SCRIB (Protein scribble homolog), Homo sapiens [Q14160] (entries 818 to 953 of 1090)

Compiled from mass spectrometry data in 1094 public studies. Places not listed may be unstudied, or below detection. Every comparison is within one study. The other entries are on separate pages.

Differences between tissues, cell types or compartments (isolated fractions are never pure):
Homo sapiens; liver sinusoidal endothelial cells vs hepatocytes: 2.6-fold lower (n=3)
Homo sapiens; MCF-7 vs HEK293 cells: 1.8-fold higher (n=3)
human neural stem cells; nucleus vs cytosol: 1.7-fold higher (n=4)
Homo sapiens; stroma vs tumor epithelium: 2.4-fold lower (n=15)
Homo sapiens; RKO cells vs iPSCs: 1.8-fold higher (n=3)
Homo sapiens cell surface; RS4;11 B-ALL cells vs EBV B lymphoblastoid cells: 2.1-fold higher (n=3)
Homo sapiens; SCC-25 cells vs HSC-6 cells: 2.5-fold lower (n=3)
human SW620 colorectal cancer cells; small extracellular vesicles vs cell lysate: 55-fold higher (n=3)
human SW620 colorectal cancer cells; large extracellular vesicles vs cell lysate: 56-fold higher (n=3)
human SW620 colorectal cancer cells; small membrane-bound remnants vs cell lysate: 21-fold higher (n=3)
Homo sapiens trophectoderm stem cells; extracellular vesicles vs whole cell lysate: 23-fold higher (n=6)

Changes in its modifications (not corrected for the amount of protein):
S1139 phosphorylation (Q14160-2): human foreskin fibroblast HFF-1 cells; monkeypox virus infection (24 h) vs mock: 2.1-fold lower (n=5)
S1140 phosphorylation (Q14160): human BE(2)-C MYCN-amplified neuroblastoma cells; vincristine vs untreated: 4.1-fold higher (n=3)
S1140 phosphorylation (A0A0G2JNZ2): human pluripotent stem cells differentiating into cerebral organoids; 4 days vs 0 min of differentiation: 1.4-fold higher (n=4)
S1140 phosphorylation (A0A0G2JNZ2): human pluripotent stem cells differentiating into cerebral organoids; 8 days vs 0 min of differentiation: 2-fold higher (n=4)
S1217 phosphorylation (A0A0G2JMS7): human skin-derived mast cells cultured from skin; SCF (8 min) vs untreated: quantified only in SCF 8 min (n=3)
S1217 phosphorylation (A0A0G2JMS7): human skin-derived mast cells cultured from foreskin tissue; SCF (8 min) vs untreated: quantified only in SCF 8 min (n=3)
S1220 phosphorylation (A0A0G2JNZ2): patient-derived glioblastoma stem-like cells grown in culture; Humanin (200 nM, 12 h) vs untreated: 3-fold lower (n=3)
S1220 phosphorylation (Q14160): human Jurkat T cells; activation for 6 h vs unstimulated: 2.7-fold lower (n=3)
S1220 phosphorylation (Q14160): human Jurkat T cells; activation for 18 h vs unstimulated: 2.1-fold lower (n=3)
S1220 phosphorylation (Q14160): human OVCAR5 ovarian cancer cells; cisplatin for 24 h vs untreated, V5 control cells: 1.7-fold higher (n=4)
S1220 phosphorylation (Q14160): human pancreatic islets from an organ donor; GLP-1 (100 nM) vs buffer with 10 mM glucose: 3.2-fold higher (n=4)
S1220 phosphorylation (Q14160): human SW-480 colorectal adenocarcinoma cells; LB-100 (4 µM, 12 h) vs untreated: 2-fold lower (n=4)
S1223 phosphorylation (Q14160): human BL-2 Burkitt lymphoma cells; 30 min anti-IgM stimulation vs unstimulated, both with DMSO solvent: 1.3-fold higher (n=2)
S1223 phosphorylation (Q14160): human BT-474 cells; 10% serum (10 min) vs untreated: 9.4-fold higher (n=4)
S1223 phosphorylation (Q14160): human cardiac myocytes (HCM) in culture; 10% serum (10 min) vs untreated: 2.9-fold higher (n=4)
S1223 phosphorylation (Q14160): human DLD-1 cells; 10% serum (10 min) vs untreated: 8.6-fold higher (n=4)
S1223 phosphorylation (Q14160): human HaCaT cells; 10% serum (10 min) vs untreated: 25-fold higher (n=4)
S1223 phosphorylation (Q14160): human HepG2 cells; 10% serum (10 min) vs untreated: 7.7-fold higher (n=4)
S1223 phosphorylation (Q14160): human MIA PaCa-2 cells; 10% serum (10 min) vs untreated: 3.8-fold higher (n=4)
S1223 phosphorylation (Q14160): human ML-1 cells; 10% serum (10 min) vs untreated: 7.4-fold higher (n=4)
S1223 phosphorylation (Q14160): human OVCAR5 ovarian cancer cells; cisplatin for 24 h vs untreated, V5 control cells: 2.4-fold higher (n=4)
S1223 phosphorylation (A0A0G2JPP5): human PANC-1 pancreatic carcinoma cells; vvDD-IL2 vaccinia virus infection vs mock: 1.7-fold lower (n=4)
S1223 phosphorylation (Q14160): human WM239a melanoma cells stably expressing BRAF V600E; trametinib (1 µM, 2 h) vs DMSO: 5.6-fold lower (n=4)
S1226 phosphorylation (Q14160): human BT-474 cells; 10% serum (10 min) vs untreated: 2-fold lower (n=4)
S1226 phosphorylation (Q14160): human cardiac myocytes (HCM) in culture; 10% serum (10 min) vs untreated: 1.9-fold lower (n=4)
S1226 phosphorylation (Q14160): human ML-1 cells; 10% serum (10 min) vs untreated: 2.9-fold lower (n=4)
S1226 phosphorylation (Q14160): human OVCAR5 ovarian cancer cells; cisplatin for 24 h vs untreated, V5 control cells: 2.5-fold higher (n=4)
S1226 phosphorylation (Q14160): human OVCAR5 ovarian cancer cells; cisplatin for 24 h vs untreated, V5-CT45 cells: 3.3-fold higher (n=4)
S1226 phosphorylation (A0A0G2JPP5): human PANC-1 pancreatic carcinoma cells; vvDD-IL2 vaccinia virus infection vs mock: 2.4-fold lower (n=4)
S1226 phosphorylation (Q14160): human SW-480 colorectal adenocarcinoma cells; LB-100 (4 µM, 12 h) vs untreated: 1.5-fold lower (n=4)
S1232 phosphorylation (Q14160): human BT-474 cells; 10% serum (10 min) vs untreated: 1.6-fold higher (n=4)
S1232 phosphorylation (Q14160): human HCT116 cells; Salmonella infection for 2 h vs 30 min: 1.8-fold higher (n=3)
S1232 phosphorylation (Q14160): human MIA PaCa-2 cells; 10% serum (10 min) vs untreated: 6-fold higher (n=4)
S1232 phosphorylation (A0A0G2JNZ2): human pancreatic ductal adenocarcinoma cells; copanlisib (24 h) vs vehicle control (24 h): 2-fold lower (n=3)
S1232 phosphorylation (A0A0G2JNZ2): human pancreatic ductal adenocarcinoma cells; copanlisib plus subasumstat (24 h) vs vehicle control (24 h): 2-fold lower (n=3)
S1232 phosphorylation (A0A0G2JNZ2): human U251 glioblastoma cells; 10 µM ALGERNON (72 h) vs untreated: 1.6-fold higher (n=4)
S1276 phosphorylation (Q14160): human cardiac myocytes (HCM) in culture; 10% serum (10 min) vs untreated: 2.3-fold higher (n=4)
S1276 phosphorylation (Q14160): human HCT116 cells; Salmonella infection (2 h) vs uninfected: 1.7-fold higher (n=3)
S1279 phosphorylation (Q14160): human 59M ovarian cancer cells; CT45 siRNA vs control siRNA, untreated: 1.7-fold lower (n=4)
S1279 phosphorylation (Q14160): human HCT116 cells; Salmonella infection (30 min) vs uninfected: 2.6-fold lower (n=3)
S1279 phosphorylation (Q14160): human HCT116 cells; Salmonella infection (2 h) vs uninfected: 1.9-fold lower (n=3)
S1295 phosphorylation (A0A0G2JPP5): human PANC-1 pancreatic carcinoma cells; vvDD-IL2 vaccinia virus infection vs mock: 1.5-fold lower (n=4)
S1297 phosphorylation (A0A0G2JMS7): human MM.1S multiple myeloma cells; z-VAD-FMK added to carfilzomib vs carfilzomib alone: 2.7-fold higher (n=3)
S1297 phosphorylation (A0A0G2JMS7): human RPE-1 retinal pigment epithelial cells; kinase-dead DYRK1A(K188R)-SFB vs wild-type DYRK1A-SFB overexpression: 1.4-fold higher (n=4)
S1300 phosphorylation (Q14160): human ML-1 cells; 10% serum (10 min) vs untreated: 220-fold higher (n=4)
S1306 phosphorylation (Q14160): human BT-474 cells; 10% serum (10 min) vs untreated: 1.9-fold lower (n=4)
S1306 phosphorylation (Q14160): human DLD-1 cells; 10% serum (10 min) vs untreated: 2.8-fold lower (n=4)
S1306 phosphorylation (Q14160): human NCI-H358 lung cancer cells; MRTX1257 (24 h) vs DMSO: 1.6-fold higher (n=4)
S1306 phosphorylation (A0A0G2JPP5): human PANC-1 pancreatic carcinoma cells; vvDD-IL2 vaccinia virus infection vs mock: 1.5-fold lower (n=4)
S1306 phosphorylation (Q14160): human SW-480 colorectal adenocarcinoma cells; LB-100 (4 µM, 12 h) vs untreated: 2-fold lower (n=4)
S1306 and/or S1309 phosphorylation (Q14160): human retinal pigment epithelial cells; USP7 inhibitor (2 h) vs untreated: 1.8-fold lower (n=3)
S1306 and/or S1309 phosphorylation (Q14160): human retinal pigment epithelial cells; USP7 inhibitor (4 h) vs untreated: 1.8-fold lower (n=2)
S1306 and/or S1309 phosphorylation (Q14160): human retinal pigment epithelial cells; okadaic acid vs untreated: 1.6-fold lower (n=3)
S1309 phosphorylation (Q14160): human BT-474 cells; 10% serum (10 min) vs untreated: 1.8-fold lower (n=4)
S1309 phosphorylation (Q14160): human cardiac myocytes (HCM) in culture; 10% serum (10 min) vs untreated: 2.4-fold lower (n=4)
S1309 phosphorylation (Q14160): human DLD-1 cells; 10% serum (10 min) vs untreated: 2.5-fold lower (n=4)
S1309 phosphorylation (Q14160): human NCI-H358 lung cancer cells; MRTX1257 (24 h) vs DMSO: 1.5-fold higher (n=4)
S1309 phosphorylation (Q14160): human HaCaT cells; 10% serum (10 min) vs untreated: 1.6-fold lower (n=4)
S1309 phosphorylation (Q14160): human ML-1 cells; 10% serum (10 min) vs untreated: 1.6-fold lower (n=4)
S1309 phosphorylation (Q14160): human OVCAR5 ovarian cancer cells; cisplatin for 24 h vs untreated, V5 control cells: 1.9-fold higher (n=4)
S1309 phosphorylation (A0A0G2JPP5): human PANC-1 pancreatic carcinoma cells; vvDD-IL2 vaccinia virus infection vs mock: 1.5-fold lower (n=4)
S1309 phosphorylation (Q14160): differentiated human SGBS adipocytes at day 12; 2 µM rosiglitazone vs solvent control: 2.1-fold lower (n=4)
S1309 phosphorylation (Q14160): differentiated human SGBS adipocytes at day 12 vs human SGBS preadipocytes; differentiated adipocytes (solvent) vs preadipocytes: quantified only in solvent (n=4)
S1309 phosphorylation (Q14160): human SW-480 colorectal adenocarcinoma cells; LB-100 (4 µM, 12 h) vs untreated: 2.7-fold lower (n=4)
S1309 phosphorylation (Q14160): human T24 bladder cancer cells; hypoxia and glucose deprivation vs normoxia and glucose-replete: 2.5-fold higher (n=3)
S1348 phosphorylation (Q14160): human ACHN kidney cancer cells with RICTOR shRNA vs human ACHN kidney cancer cells with scrambled shRNA; RICTOR shRNA vs scrambled shRNA, both not irradiated: 4.2-fold higher (n=4)
S1348 phosphorylation (Q14160): human HMEC-1 microvascular endothelial cells; calcium ionophore-derived EVs (30 min) vs PBS: 1.7-fold lower (n=3)
S1348 phosphorylation (A0A0G2JNZ2): human MDA-MB-231 breast cancer cells; 500 nM HSND80 (24 h) vs DMSO: 3.8-fold lower (n=4)
S1348 phosphorylation (Q14160): human ML-1 cells; 10% serum (10 min) vs untreated: 110-fold lower (n=4)
S1348 phosphorylation (A0A0G2JPP5): human PANC-1 pancreatic carcinoma cells; vvDD-IL2 vaccinia virus infection vs mock: 1.4-fold lower (n=4)
S1348 phosphorylation (Q14160): differentiated human SGBS adipocytes at day 12; 2 µM rosiglitazone vs solvent control: 7.3-fold lower (n=4)
S1348 phosphorylation (Q14160): human T24 bladder cancer cells; hypoxia and glucose deprivation vs normoxia and glucose-replete: 2.9-fold lower (n=3)
S1353 phosphorylation (Q14160): human A549 cells; HBSS starvation (1 h) vs fed DMEM: 2.3-fold higher (n=6)
S1353 phosphorylation (Q14160): human cardiac myocytes (HCM) in culture; 10% serum (10 min) vs untreated: 9.3-fold lower (n=4)
S1353 phosphorylation (Q14160): human ML-1 cells; 10% serum (10 min) vs untreated: 9.6-fold lower (n=4)
S1367 phosphorylation (A0A0G2JMS7): human RPE-1 retinal pigment epithelial cells; kinase-dead DYRK1A(K188R)-SFB vs wild-type DYRK1A-SFB overexpression: 1.5-fold lower (n=4)
S1367 phosphorylation (A0A0G2JMS7): human skin-derived mast cells cultured from skin; SCF (8 min) vs untreated: 2.4-fold higher (n=3)
S1367 phosphorylation (A0A0G2JMS7): human skin-derived mast cells cultured from skin; SCF (30 min) vs untreated: 5.2-fold higher (n=3)
S1367 phosphorylation (A0A0G2JMS7): human skin-derived mast cells cultured from foreskin tissue; SCF (8 min) vs untreated: 3.4-fold higher (n=3)
S1367 phosphorylation (A0A0G2JMS7): human skin-derived mast cells cultured from foreskin tissue; SCF (30 min) vs untreated: 5.2-fold higher (n=3)
S1378 phosphorylation (Q14160): human 5637 bladder cancer cells; hypoxia and glucose deprivation vs normoxia and glucose-replete: 2.3-fold higher (n=3)
S1378 phosphorylation (Q14160): human primary CD8+ T cells; prostaglandin E2 vs untreated: 2.6-fold higher (n=5)
S1378 phosphorylation (Q14160): human DLD-1 cells; 10% serum (10 min) vs untreated: 1.5-fold higher (n=4)
S1378 phosphorylation (Q14160): human HaCaT cells; 10% serum (10 min) vs untreated: 1.7-fold higher (n=4)
S1378 phosphorylation (Q14160): human HCT116 cells; Salmonella infection (30 min) vs uninfected: 2.8-fold higher (n=3)
S1378 phosphorylation (Q14160): human HCT116 cells; Salmonella infection (2 h) vs uninfected: 1.6-fold higher (n=3)
S1378 phosphorylation (Q14160): human HCT116 cells; Salmonella infection for 2 h vs 30 min: 1.8-fold lower (n=3)
S1378 phosphorylation (Q14160): human hepatocellular carcinoma cells, phosphopeptide-enriched; glucagon vs vehicle: 2.7-fold higher (n=4)
S1378 phosphorylation (Q14160): human HMEC-1 microvascular endothelial cells; calcium ionophore-derived EVs (30 min) vs PBS: 3.2-fold lower (n=3)
S1378 phosphorylation (Q14160): human Jurkat T cells; activation for 18 h vs unstimulated: 1.6-fold higher (n=3)
S1378 phosphorylation (A0A0G2JPP5): human PANC-1 pancreatic carcinoma cells; vvDD-IL2 vaccinia virus infection vs mock: 3.2-fold lower (n=4)
S1378 phosphorylation (Q14160): human retinal pigment epithelial cells; okadaic acid vs untreated: 1.7-fold higher (n=3)
S1378 phosphorylation (A0A0G2JNZ2): human pluripotent stem cells differentiating into cerebral organoids; 4 days vs 0 min of differentiation: 2.2-fold higher (n=4)
S1378 phosphorylation (A0A0G2JNZ2): human pluripotent stem cells differentiating into cerebral organoids; 8 days vs 0 min of differentiation: 2.8-fold higher (n=4)
S1394 phosphorylation (A0A0G2JMS7): human RPE-1 retinal pigment epithelial cells; DYRK1A(WT)-SFB overexpression vs parental: 1.9-fold higher (n=4)
S1394 phosphorylation (A0A0G2JMS7): human RPE-1 retinal pigment epithelial cells; kinase-dead DYRK1A(K188R)-SFB vs wild-type DYRK1A-SFB overexpression: 2.2-fold lower (n=4)
S1394 phosphorylation (A0A0G2JMS7): human skin-derived mast cells cultured from skin; SCF (8 min) vs untreated: 3.9-fold higher (n=3)
S1394 phosphorylation (A0A0G2JMS7): human skin-derived mast cells cultured from skin; SCF (30 min) vs untreated: 5.7-fold higher (n=3)
S1394 phosphorylation (A0A0G2JMS7): human skin-derived mast cells cultured from foreskin tissue; SCF (8 min) vs untreated: 3.9-fold higher (n=3)
S1394 phosphorylation (A0A0G2JMS7): human skin-derived mast cells cultured from foreskin tissue; SCF (30 min) vs untreated: 5.7-fold higher (n=3)
S1405 phosphorylation (A0A0G2JMS7): human RPE-1 retinal pigment epithelial cells; DYRK1A(WT)-SFB overexpression vs parental: 2.5-fold higher (n=4)
S1405 phosphorylation (A0A0G2JMS7): human RPE-1 retinal pigment epithelial cells; kinase-dead DYRK1A(K188R)-SFB vs wild-type DYRK1A-SFB overexpression: 3.5-fold lower (n=4)
S1427 phosphorylation (A0A0G2JMS7): human skin-derived mast cells cultured from skin; SCF (30 min) vs untreated: 3-fold lower (n=3)
S1427 phosphorylation (A0A0G2JMS7): human skin-derived mast cells cultured from foreskin tissue; SCF (30 min) vs untreated: 3-fold lower (n=3)
S1437 phosphorylation (Q14160): human 5637 bladder cancer cells; hypoxia and glucose deprivation vs normoxia and glucose-replete: quantified only in 5637 normoxia (n=3)
S1448 phosphorylation (Q14160): human 5637 bladder cancer cells; hypoxia and glucose deprivation vs normoxia and glucose-replete: 1.6-fold lower (n=3)
S1448 phosphorylation (Q14160): human BE(2)-C MYCN-amplified neuroblastoma cells; vincristine vs untreated: 2.1-fold lower (n=3)
S1448 phosphorylation (Q14160): human DLD-1 cells; 10% serum (10 min) vs untreated: 2.2-fold higher (n=4)
S1448 phosphorylation (Q14160): human HaCaT cells; 10% serum (10 min) vs untreated: 2.2-fold higher (n=4)
S1448 phosphorylation (Q14160): human Jurkat T cells; activation for 15 min vs unstimulated: 1.9-fold higher (n=3)
S1448 phosphorylation (Q14160): human Jurkat T cells; activation for 6 h vs unstimulated: 1.8-fold higher (n=3)
S1448 phosphorylation (Q14160): human Jurkat T cells; activation for 18 h vs unstimulated: 1.8-fold higher (n=3)
S1448 phosphorylation (Q14160): human MCF-7 breast cancer cells; FGF4 (1 h) vs untreated: 2.5-fold higher (n=3)
S1448 phosphorylation (A0A0G2JNZ2): human MDA-MB-231 breast cancer cells; 500 nM HSND80 (4 h) vs DMSO: 2.7-fold lower (n=4)
S1448 phosphorylation (Q14160): human OVCAR5 ovarian cancer cells; cisplatin for 24 h vs untreated, V5 control cells: 1.6-fold lower (n=4)
S1448 phosphorylation (A0A0G2JNZ2): human pancreatic ductal adenocarcinoma cells; copanlisib plus subasumstat (24 h) vs vehicle control (24 h): 1.5-fold lower (n=3)
S1448 phosphorylation (Q14160): human SW-480 colorectal adenocarcinoma cells; LB-100 (4 µM, 12 h) vs untreated: 1.5-fold lower (n=4)
S1475 phosphorylation (Q14160): human HaCaT cells; 10% serum (10 min) vs untreated: 1.9-fold higher (n=4)
S1475 phosphorylation (A0A0G2JPP5): human PANC-1 pancreatic carcinoma cells; vvDD-IL2 vaccinia virus infection vs mock: 1.5-fold lower (n=4)
S1475 phosphorylation (Q14160): human RPE1 epithelial cells; DYRK1B-SFB overexpression (doxycycline, 36 h) vs DYRK1B control line: 1.5-fold higher (n=2)
S1475 phosphorylation (Q14160): human SW837 colorectal cancer cells; MRTX1257 (72 h) vs DMSO: 1.3-fold higher (n=4)
S1485 phosphorylation (A0A0G2JMS7): human RPE-1 retinal pigment epithelial cells; DYRK1A(WT)-SFB overexpression vs parental: 1.5-fold lower (n=4)
S1485 phosphorylation (A0A0G2JMS7): human RPE-1 retinal pigment epithelial cells; kinase-dead DYRK1A(K188R)-SFB vs wild-type DYRK1A-SFB overexpression: 1.6-fold higher (n=4)
S1486 phosphorylation (Q14160): human 5637 bladder cancer cells; hypoxia and glucose deprivation vs normoxia and glucose-replete: 2.2-fold lower (n=3)
S1486 phosphorylation (Q14160): human OVCAR5 ovarian cancer cells; cisplatin for 24 h vs untreated, V5 control cells: 1.8-fold lower (n=4)